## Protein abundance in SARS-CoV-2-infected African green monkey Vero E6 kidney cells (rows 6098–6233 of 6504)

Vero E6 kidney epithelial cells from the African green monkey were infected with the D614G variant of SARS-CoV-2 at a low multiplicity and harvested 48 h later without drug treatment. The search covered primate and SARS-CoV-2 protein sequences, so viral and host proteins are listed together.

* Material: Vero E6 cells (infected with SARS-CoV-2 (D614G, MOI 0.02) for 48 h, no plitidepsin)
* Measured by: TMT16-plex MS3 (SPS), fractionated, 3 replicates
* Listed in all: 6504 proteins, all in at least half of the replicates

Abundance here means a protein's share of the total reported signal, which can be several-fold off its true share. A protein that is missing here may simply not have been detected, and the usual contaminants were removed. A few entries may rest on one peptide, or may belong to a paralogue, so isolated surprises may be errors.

* RTL8C, Retrotransposon Gag-like protein 8C [A6ZKI3]  3.2 ppm
* GPCPD1, Glycerophosphocholine phosphodiesterase GPCPD1 [Q9NPB8]  3.2 ppm
* FHOD3, FH1/FH2 domain-containing protein 3 [Q2V2M9]  3.2 ppm
* SPICE1, Spindle and centriole-associated protein 1 [Q8N0Z3]  3.2 ppm
* KRIT1, Krev interaction trapped protein 1 [O00522]  3.2 ppm
* SETD3, Actin-histidine N-methyltransferase [B1MTJ4] from Plecturocebus moloch  3.2 ppm
* RANBP2, E3 SUMO-protein ligase RanBP2 [H2QII6] from Pan troglodytes  3.2 ppm
* ABCC9, ATP-binding cassette sub-family C member 9 [O60706]  3.1 ppm
* TSNAX, Translin-associated protein X [Q4R599] from Macaca fascicularis  3.1 ppm
* RNF220, E3 ubiquitin-protein ligase RNF220 [Q8HXD5]  3.1 ppm
* PMM1, Phosphomannomutase 1 [Q92871]  3.1 ppm
* LARP7, La-related protein 7 [Q4R627] from Macaca fascicularis  3.1 ppm
* ARMCX1, Armadillo repeat-containing X-linked protein 1 [Q9P291]  3.1 ppm
* SELENBP1, Methanethiol oxidase [Q5RF48] from Pongo abelii  3.1 ppm
* OBI1, ORC ubiquitin ligase 1 [Q5W0B1]  3.1 ppm
* FOXJ2, Forkhead box protein J2 [Q9P0K8]  3.1 ppm
* INO80B, INO80 complex subunit B [Q9C086]  3.1 ppm
* CCNQ, Cyclin-Q [Q8N1B3]  3.1 ppm
* KDM4A, Lysine-specific demethylase 4A [O75164]  3.1 ppm
* MLF2, Myeloid leukemia factor 2 [Q15773]  3.1 ppm
* ALG9, Alpha-1,2-mannosyltransferase ALG9 [Q9H6U8]  3.1 ppm
* ZNF12, Zinc finger protein 12 [P17014]  3.1 ppm
* ZC3HC1, Zinc finger C3HC-type protein 1 [Q86WB0]  3.1 ppm
* ENTPD6, Ectonucleoside triphosphate diphosphohydrolase 6 [O75354]  3.1 ppm
* CGREF1, Cell growth regulator with EF hand domain protein 1 [Q99674]  3.1 ppm
* PCSK5, Proprotein convertase subtilisin/kexin type 5 [Q92824]  3.1 ppm
* FKBP1B, Peptidyl-prolyl cis-trans isomerase FKBP1B [P68106]  3 ppm
* SENP6, Sentrin-specific protease 6 [Q9GZR1]  3 ppm
* ICE2, Little elongation complex subunit 2 [Q659A1]  3 ppm
* THEM4, Acyl-coenzyme A thioesterase THEM4 [Q5T1C6]  3 ppm
* SEZ6L2, Seizure 6-like protein 2 [Q6UXD5]  3 ppm
* REXO1, RNA exonuclease 1 homolog [Q8N1G1]  3 ppm
* CEP72, Centrosomal protein of 72 kDa [Q9P209]  3 ppm
* TRAF7, E3 ubiquitin-protein ligase TRAF7 [Q6Q0C0]  3 ppm
* SDCCAG8, Serologically defined colon cancer antigen 8 [Q86SQ7]  3 ppm
* SMAD5, Mothers against decapentaplegic homolog 5 [Q99717]  2.9 ppm
* SNTA1, Alpha-1-syntrophin [Q13424]  2.9 ppm
* B4GALT3, Beta-1,4-galactosyltransferase 3 [Q5NVN3] from Pongo abelii  2.9 ppm
* HCFC2, Host cell factor 2 [Q9Y5Z7]  2.9 ppm
* PEF1, Peflin [Q9UBV8]  2.9 ppm
* NRIP1, Nuclear receptor-interacting protein 1 [P48552]  2.9 ppm
* CCT3, T-complex protein 1 subunit gamma [Q4R963] from Macaca fascicularis  2.9 ppm
* DCAF12, DDB1- and CUL4-associated factor 12 [Q5T6F0]  2.9 ppm
* CAMK1D, Calcium/calmodulin-dependent protein kinase type 1D [Q8IU85]  2.9 ppm
* UBE2A, Ubiquitin-conjugating enzyme E2 A [P49459]  2.9 ppm
* RAC3, Ras-related C3 botulinum toxin substrate 3 [P60763]  2.9 ppm
* DNAAF3, Dynein axonemal assembly factor 3 [Q95K25] from Macaca fascicularis  2.9 ppm
* PARP14, Protein mono-ADP-ribosyltransferase PARP14 [Q460N5]  2.9 ppm
* TMEM43, Transmembrane protein 43 [Q9BTV4]  2.9 ppm
* PPP1R14B, Protein phosphatase 1 regulatory subunit 14B [Q96C90]  2.9 ppm
* PXN, Paxillin [P49023]  2.8 ppm
* CSNK1G1, Casein kinase I isoform gamma-1 [Q4R9A9]  2.8 ppm
* GALT, Galactose-1-phosphate uridylyltransferase [P07902]  2.8 ppm
* SLFN5, Schlafen family member 5 [Q08AF3]  2.8 ppm
* STX8, Syntaxin-8 [Q9UNK0]  2.8 ppm
* GTPBP3, 5-taurinomethyluridine-[tRNA] synthase subunit GTPB3, mitochondrial [Q969Y2]  2.8 ppm
* IFI16, Gamma-interferon-inducible protein 16 [Q16666]  2.8 ppm
* AGA, N(4)-(beta-N-acetylglucosaminyl)-L-asparaginase [Q4R6C4] from Macaca fascicularis  2.8 ppm
* LAMB2, Laminin subunit beta-2 [P55268]  2.8 ppm
* SPAG5, Sperm-associated antigen 5 [Q96R06]  2.8 ppm
* TM7SF3, Transmembrane 7 superfamily member 3 [Q9NS93]  2.8 ppm
* EPS8L1, Epidermal growth factor receptor kinase substrate 8-like protein 1 [Q8TE68]  2.8 ppm
* NUDT12, NAD-capped RNA hydrolase NUDT12 [Q9BQG2]  2.8 ppm
* KLHDC10, Kelch domain-containing protein 10 [Q6PID8]  2.8 ppm
* TENT2, Poly(A) RNA polymerase GLD2 [Q6PIY7]  2.7 ppm
* ILRUN, Protein ILRUN [Q9H6K1]  2.7 ppm
* NDRG3, Protein NDRG3 [Q5RA95]  2.7 ppm
* FIG4, Polyphosphoinositide phosphatase [Q92562]  2.7 ppm
* AP4S1, AP-4 complex subunit sigma-1 [Q9Y587]  2.7 ppm
* ANTXR1, Anthrax toxin receptor 1 [Q9H6X2]  2.7 ppm
* PBX2, Pre-B-cell leukemia transcription factor 2 [P40425]  2.7 ppm
* RAP2C, Ras-related protein Rap-2c [Q9Y3L5]  2.7 ppm
* LSG1, Large subunit GTPase 1 homolog [Q4R8L2] from Macaca fascicularis  2.7 ppm
* FAM168A, Protein FAM168A [Q92567]  2.7 ppm
* ATG5, Autophagy protein 5 [Q9H1Y0]  2.7 ppm
* ERGIC2, Endoplasmic reticulum-Golgi intermediate compartment protein 2 [Q96RQ1]  2.7 ppm
* ACSM5, Acyl-coenzyme A synthetase ACSM5, mitochondrial [Q6NUN0]  2.7 ppm
* PPM1H, Protein phosphatase 1H [Q9ULR3]  2.7 ppm
* NUDT14, Uridine diphosphate glucose pyrophosphatase NUDT14 [O95848]  2.7 ppm
* GRPEL2, GrpE protein homolog 2, mitochondrial [Q5R435]  2.7 ppm
* TOPORS, E3 ubiquitin-protein ligase Topors [Q9NS56]  2.7 ppm
* ABLIM2, Actin-binding LIM protein 2 [Q6H8Q1]  2.7 ppm
* AKR7L, Aflatoxin B1 aldehyde reductase member 4 [Q8NHP1]  2.7 ppm
* SELENOT, Thioredoxin reductase-like selenoprotein T [P62341]  2.7 ppm
* GAS1, Growth arrest-specific protein 1 [P54826]  2.7 ppm
* TRAK1, Trafficking kinesin-binding protein 1 [Q9UPV9]  2.7 ppm
* PSMG1, Proteasome assembly chaperone 1 [O95456]  2.7 ppm
* PNKD, Probable thioesterase PNKD [Q8N490]  2.6 ppm
* KLC3, Kinesin light chain 3 [Q6P597]  2.6 ppm
* ASPM, Abnormal spindle-like microcephaly-associated protein homolog [P62292] from Macaca mulatta  2.6 ppm
* ZNF385B, Zinc finger protein 385B [Q569K4]  2.6 ppm
* CWC22, Pre-mRNA-splicing factor CWC22 homolog [Q9HCG8]  2.6 ppm
* SLC35A1, CMP-sialic acid transporter [P78382]  2.6 ppm
* CCDC71, Coiled-coil domain-containing protein 71 [Q8IV32]  2.6 ppm
* PITRM1, Presequence protease, mitochondrial [Q5RDG3] from Pongo abelii  2.6 ppm
* PYGO2, Pygopus homolog 2 [Q9BRQ0]  2.6 ppm
* EYA4, Protein phosphatase EYA4 [O95677]  2.6 ppm
* GSE1, Genetic suppressor element 1 [Q14687]  2.6 ppm
* RBL2, Retinoblastoma-like protein 2 [Q08999]  2.6 ppm
* IFRD2, Interferon-related developmental regulator 2 [Q12894]  2.6 ppm
* RBBP8, DNA endonuclease RBBP8 [Q99708]  2.6 ppm
* ARFRP1, ADP-ribosylation factor-related protein 1 [Q13795]  2.6 ppm
* CBR1, Carbonyl reductase [NADPH] 1 [Q8MI29] from Macaca fascicularis  2.6 ppm
* SOS2, Son of sevenless homolog 2 [Q07890]  2.6 ppm
* TSC22D3, TSC22 domain family protein 3 [Q99576]  2.6 ppm
* KDM3A, Lysine-specific demethylase 3A [Q9Y4C1]  2.6 ppm
* PLCE1, 1-phosphatidylinositol 4,5-bisphosphate phosphodiesterase epsilon-1 [Q9P212]  2.5 ppm
* MYSM1, Deubiquitinase MYSM1 [Q5VVJ2]  2.5 ppm
* TCF12, Transcription factor 12 [Q99081]  2.5 ppm
* WIPI1, WD repeat domain phosphoinositide-interacting protein 1 [Q5MNZ9]  2.5 ppm
* MT2, Metallothionein-2 [P68303] from Chlorocebus sabaeus  2.5 ppm
* MINDY2, Ubiquitin carboxyl-terminal hydrolase MINDY-2 [Q8NBR6]  2.5 ppm
* MTNAP1, Mitochondrial nucleoid-associated protein 1 [Q9BSJ5]  2.5 ppm
* R3HCC1L, Coiled-coil domain-containing protein R3HCC1L [Q7Z5L2]  2.5 ppm
* RBL1, Retinoblastoma-like protein 1 [P28749]  2.5 ppm
* CIZ1, Cip1-interacting zinc finger protein [Q9ULV3]  2.4 ppm
* FGFR3, Fibroblast growth factor receptor 3 [P22607]  2.4 ppm
* TPRKB, EKC/KEOPS complex subunit TPRKB [Q9Y3C4]  2.4 ppm
* ADGRF2P, Putative adhesion G protein-coupled receptor F2P [Q8IZF7]  2.4 ppm
* NFKBIB, NF-kappa-B inhibitor beta [Q15653]  2.4 ppm
* SSBP3, Single-stranded DNA-binding protein 3 [Q9BWW4]  2.4 ppm
* JTB, Protein JTB [O76095]  2.4 ppm
* BORCS5, BLOC-1-related complex subunit 5 [Q969J3]  2.4 ppm
* ADAT3, Probable inactive tRNA-specific adenosine deaminase-like protein 3 [Q96EY9]  2.4 ppm
* KLHL29, Kelch-like protein 29 [Q96CT2]  2.4 ppm
* UPRT, Uracil phosphoribosyltransferase homolog [Q95KB0] from Macaca fascicularis  2.4 ppm
* DNAJC1, DnaJ homolog subfamily C member 1 [Q96KC8]  2.4 ppm
* KIAA1549, UPF0606 protein KIAA1549 [Q9HCM3]  2.4 ppm
* R3HDM1, R3H domain-containing protein 1 [Q15032]  2.4 ppm
* ZDHHC8, Palmitoyltransferase ZDHHC8 [Q9ULC8]  2.4 ppm
* RNF169, E3 ubiquitin-protein ligase RNF169 [Q8NCN4]  2.4 ppm
* RAB11FIP3, Rab11 family-interacting protein 3 [O75154]  2.4 ppm
* ST7, Suppressor of tumorigenicity 7 protein [Q2QLB7] from Chlorocebus sabaeus  2.4 ppm
* LDLRAP1, Low density lipoprotein receptor adapter protein 1 [Q5SW96]  2.4 ppm
* GLI3, Transcriptional activator GLI3 [P10071]  2.3 ppm
* SLC46A1, Proton-coupled folate transporter [Q96NT5]  2.3 ppm